## Mta2, Metastasis-associated protein MTA2 in Mus musculus (entries 1 to 196 of 392)

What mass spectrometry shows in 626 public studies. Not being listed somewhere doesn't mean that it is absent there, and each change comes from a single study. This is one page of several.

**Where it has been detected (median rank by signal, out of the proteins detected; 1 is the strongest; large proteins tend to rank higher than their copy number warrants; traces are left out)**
- lymph node T cells; #270 of 7000 (1 study)
- induced regulatory T cells; #210 of 3800 (1 study)
- activated CD4+ T cells; #260 of 4600 (2 studies, 260 to 270)
- N9 microglia; #350 of 6300 (1 study)
- spinal cord neural stem cells; #330 of 5400 (1 study)
- spinal cord stem cell cultures; #370 of 4900 (1 study)
- blood basophils; #320 of 3700 (1 study)
- inhibitory forebrain neurons; #330 of 3800 (1 study)
- dendritic cells; #130 of 560 (1 study)
- blood progenitor cells; #490 of 8300 (1 study)
- spleen B cells; #430 of 5900 (2 studies, 400 to 460)
- LLC cells; #430 of 5500 (1 study)
- bone marrow pro/pre-B cells; #380 of 4200 (1 study)
- T cells; #420 of 5100 (4 studies, 150 to 630)
- NSC-34 cells; #500 of 6300 (1 study)
- Th17 cells; #430 of 4600 (2 studies, 310 to 560)
- B cells; #510 of 6000 (3 studies, 150 to 920)
- naive CD4+ T cells; #400 of 3500 (4 studies, 140 to 590)
- leukemia stem cells; #530 of 6100 (2 studies, 410 to 650)
- MutuDC cells; #560 of 6400 (1 study)
- spermatogonia; #540 of 5900 (2 studies, 440 to 640)
- CD4+ T cells; #550 of 6100 (9 studies, middle half 460 to 760)
- MH22a cells; #560 of 6300 (1 study)
- activated B cells; #630 of 7800 (2 studies)
- T-cell blasts; #480 of 4100 (1 study)
- cytotoxic T cells; #600 of 6600 (5 studies, 500 to 670)
- alveolar type 2 cells; #460 of 3700 (1 study)
- B16 cells; #560 of 5600 (1 study)
- bone marrow monocytes; #480 of 4100 (1 study)
- retinal progenitor cells; #530 of 4700 (1 study)
- neocortex; #570 of 5100 (1 study)
- bone marrow inflammatory monocytes; #660 of 6700 (1 study)
- Th2 cells; #690 of 7200 (2 studies, 460 to 930)
- MEF cells; #600 of 5100 (1 study)
- CD8+ T cells; #680 of 6500 (15 studies, middle half 530 to 770)
- anterior presomitic mesoderm; #740 of 7500 (1 study)
- Ba/F3 cells; #600 of 4900 (3 studies, 580 to 1000)
- posterior presomitic mesoderm; #750 of 7400 (1 study)
- lineage-negative bone marrow cells; #550 of 4000 (1 study)
- colon epithelium (Mus musculus with Citrobacter rodentium); #700 of 6300 (1 study)
- thymus; #800 of 7800 (3 studies, 520 to 930)
- lung tumor; #650 of 5000 (2 studies, 470 to 830)
- natural killer cells; #620 of 4600 (2 studies, 400 to 840)
- IMG microglial cells; #820 of 7700 (2 studies, 790 to 840)
- forebrain excitatory neurons; #640 of 4700 (1 study)
- somites; #820 of 7500 (1 study)
- Pfa1 cells; #600 of 4100 (1 study)
- AML cells; #730 of 5600 (1 study)
- fibroblasts; #780 of 6400 (2 studies, 530 to 1000)
- bone marrow neutrophils; #620 of 4000 (3 studies, 610 to 650)
- B16-F10 cells; #850 of 7400 (1 study)
- naive CD8+ T cells; #680 of 4700 (2 studies, 620 to 740)
- preMegE bone marrow progenitors; #670 of 4200 (1 study)
- muscle stem cells; #790 of 5900 (2 studies, 770 to 800)
- cardiac outflow tract; #820 of 6200 (1 study)
- CLU177 cells; #670 of 4100 (1 study)
- preCFU-E bone marrow progenitors; #700 of 4400 (1 study)
- marginal zone B cells; #740 of 4900 (1 study)
- splenic marginal zone B cells; #740 of 4900 (1 study)
- intestinal epithelial cells; #910 of 7300 (1 study)
- neural retina; #850 of 6200 (2 studies, 790 to 920)
- liver endothelial cells; #700 of 4100 (1 study)
- spermatocytes; #920 of 7000 (1 study)
- mIMCD-3 cells; #790 of 5100 (2 studies, 510 to 1100)
- cortical neurons (Mus musculus with West Nile virus); #780 of 4800 (1 study)
- glomerular endothelial cells; #710 of 4000 (1 study)
- tail tendon; #540 of 2300 (1 study)
- embryonic stem cells; #800 of 5000 (25 studies, middle half 670 to 960)
- neuroblastoma tumor; #1000 of 8200 (2 studies, 990 to 1100)
- spinal cord macrophages; #1000 of 8400 (1 study)
- NIH-3T3 cells; #810 of 4900 (7 studies, 610 to 1200)
- neural progenitor cells; #790 of 4600 (2 studies, 760 to 820)
- E0771 cells; #910 of 6000 (1 study)
- microglia; #910 of 6000 (9 studies, middle half 770 to 1400)
- LM3 cells; #910 of 5800 (1 study)
- head; #920 of 5800 (1 study)
- cortical thymic epithelial cells; #650 of 2900 (1 study)
- Hoxb8-FL cells; #620 of 2600 (1 study)
- heart endothelial cells; #350 of 820 (1 study)
- KP-1 cells; #730 of 3600 (1 study)
- splenic CD4+ T cells; #500 of 1700 (1 study)
- cortical projection neurons; #460 of 1400 (1 study)
- intestinal organoids; #830 of 4600 (3 studies, 720 to 1200)
- KPK cells; #750 of 3700 (1 study)
- preosteoclasts; #920 of 5600 (1 study)
- pancreatic cancer cells; #1000 of 7100 (1 study)
- lung neutrophils; #790 of 4000 (2 studies, 720 to 850)
- EpH4 cells; #530 of 1800 (1 study)
- J774A.1 cells; #970 of 5900 (1 study)
- macrophages; #930 of 5500 (2 studies, 890 to 980)
- dentate gyrus granule cell layer; #780 of 3700 (1 study)
- embryo; #960 of 5700 (1 study)
- gastric epithelial cells; #840 of 4400 (1 study)
- activated splenocytes; #920 of 5000 (1 study)
- forearm bone; #1000 of 6400 (1 study)
- embryonic cerebral cortex; #1000 of 6200 (2 studies, 960 to 1100)
- cortical astrocytes; #1000 of 6500 (1 study)
- mast cells; #1100 of 6600 (1 study)
- femur; #1000 of 6200 (1 study)
- kidney glomerulus; #1200 of 8800 (1 study)
- BMA3.1A7 cells; #980 of 5500 (1 study)
- pelvis; #1000 of 6100 (1 study)
- hematopoietic progenitor cells; #1100 of 6600 (1 study)
- ileum; #1000 of 6100 (1 study)
- astrocytes; #1100 of 6800 (2 studies, 960 to 1300)
- paw skin; #1100 of 6900 (2 studies)
- distal colon; #1000 of 6000 (1 study)
- NCU10K cells; #810 of 3600 (1 study)
- mesangial cells; #800 of 3500 (1 study)
- hepatocellular carcinoma tumor; #450 of 1100 (1 study)
- BV-2 cells; #1100 of 6000 (5 studies, 770 to 2000)
- jejunum; #1100 of 6700 (2 studies)
- colon epithelial cells; #940 of 4700 (5 studies, 720 to 1200)
- γδT17 cells; #1100 of 6100 (1 study)
- pluripotent stem cells; #1100 of 7000 (1 study)
- spleen; #1100 of 6300 (12 studies, middle half 1100 to 1200)
- bone marrow; #920 of 4400 (4 studies, 760 to 1300)
- glomeruli; #1400 of 9700 (1 study)
- tenocytes; #1100 of 6200 (1 study)
- embryonic fibroblasts; #1000 of 5300 (24 studies, middle half 730 to 1200)
- immortalized macrophages; #820 of 3400 (2 studies, 700 to 920)
- peritoneal mast cells; #960 of 4700 (1 study)
- forebrain; #1200 of 7600 (1 study)
- MPC3 cells; #700 of 2500 (1 study)
- retina; #780 of 3100 (15 studies, middle half 490 to 1100)
- RAW264.7 cells; #980 of 4900 (5 studies, 770 to 1900)
- pre-B cells; #770 of 3000 (2 studies, 510 to 1000)
- bone marrow-derived macrophages; #1100 of 5600 (10 studies, middle half 990 to 1300)
- osteoclasts; #840 of 3400 (1 study)
- kidney medullary cells; #930 of 4200 (1 study)
- proximal colon; #1100 of 5900 (1 study)
- lung tumor-derived cells; #610 of 1800 (1 study)
- Neuro-2a cells; #1200 of 6900 (3 studies, 920 to 1300)
- AML12 cells; #930 of 4100 (3 studies, 830 to 1000)
- CGR8 cells; #1100 of 6000 (1 study)
- peritoneal exudate cells; #1000 of 4700 (1 study)
- back skin; #880 of 3600 (1 study)
- immortalized bone marrow-derived macrophages; #990 of 4400 (5 studies, 830 to 1100)
- C2C12 cells; #1200 of 6100 (2 studies, 1100 to 1200)
- lung adenocarcinoma cells; #1100 of 5500 (1 study)
- gastruloids; #1100 of 5000 (1 study)
- cancer-associated fibroblasts; #1100 of 5500 (1 study)
- muscle satellite cells; #800 of 2700 (1 study)
- lung endothelial cells; #470 of 900 (1 study)
- calvaria; #1100 of 4600 (1 study)
- cortical neurons; #1100 of 5200 (8 studies, middle half 930 to 1500)
- liver sinusoidal endothelial cells; #1300 of 6500 (1 study)
- Hoxb8 progenitor cells; #1100 of 4800 (1 study)
- skin; #1200 of 5400 (2 studies)
- RAW264.7 cells (Mus musculus with Streptococcus suis); #860 of 2800 (1 study)
- tendon; #790 of 2300 (1 study)
- neural stem cells; #990 of 3600 (4 studies, 610 to 1200)
- hematopoietic stem cells; #650 of 1500 (3 studies, 600 to 790)
- bEnd.3 cells; #1200 of 5300 (2 studies, 970 to 1500)
- primary myoblasts; #1200 of 5000 (2 studies, 640 to 1800)
- skeletal muscle endothelial cells; #500 of 810 (1 study)
- activated T cells; #830 of 2300 (1 study)
- glomerulus; #1100 of 4200 (5 studies, 1000 to 1400)
- CT26 cells; #810 of 2100 (1 study)
- colon enterocytes; #690 of 1500 (1 study)
- forepaw; #1100 of 3500 (1 study)
- small intestine epithelium; #1200 of 4200 (2 studies, 1000 to 1300)
- bone marrow stromal cells; #510 of 800 (1 study)
- colon (Mus musculus with Citrobacter rodentium); #1300 of 4700 (1 study)
- gonadal white adipocytes; #1600 of 7600 (1 study)
- pancreatic cancer organoids; #1300 of 5100 (1 study)
- pancreatic epithelial cells; #1400 of 5400 (1 study)
- mammary tumor cells; #980 of 2800 (2 studies, 760 to 1200)
- peripheral nerve; #1000 of 2900 (1 study)
- colon absorptive progenitor cells; #760 of 1600 (1 study)
- colon crypt stem cells; #750 of 1600 (1 study)
- ML-1 cells; #1600 of 7000 (1 study)
- LSK hematopoietic stem and progenitor cells; #740 of 1500 (1 study)
- hepatoma cells; #1800 of 8600 (1 study)
- lung fibroblasts; #1600 of 7100 (1 study)
- Pfa1 embryonic fibroblasts; #840 of 1900 (1 study)
- large intestine; #1700 of 7300 (1 study)
- lung; #1500 of 5800 (17 studies, middle half 1300 to 1800)
- embryo head; #1700 of 7400 (1 study)
- cortical cultures (Mus musculus with Human alphaherpesvirus 1); #1300 of 4100 (1 study)
- ovary; #1700 of 6900 (2 studies)
- TtT/GF cells; #910 of 2000 (1 study)
- primary neurons; #2000 of 9200 (1 study)
- intestinal crypts; #1300 of 3800 (2 studies, 900 to 1600)
- bone marrow-derived dendritic cells; #1100 of 2900 (2 studies)
- small cell lung cancer cells; #1600 of 5700 (1 study)
- RIL-175 cells; #920 of 1900 (1 study)
- diaphragm; #1700 of 6100 (1 study)
- nucleus pulposus; #1400 of 4300 (1 study)
- adipose tissue; #1700 of 6500 (1 study)
- Hepa 1-6 cells; #1700 of 6100 (2 studies, 1400 to 1900)
- cortical cultures; #1400 of 4200 (1 study)
- podocytes; #1600 of 5500 (2 studies, 900 to 2300)
- hepatocytes; #1600 of 5300 (4 studies, 960 to 2400)
- splenic red pulp macrophages; #1800 of 6400 (1 study)
- stomach; #1900 of 7700 (3 studies, 1700 to 2100)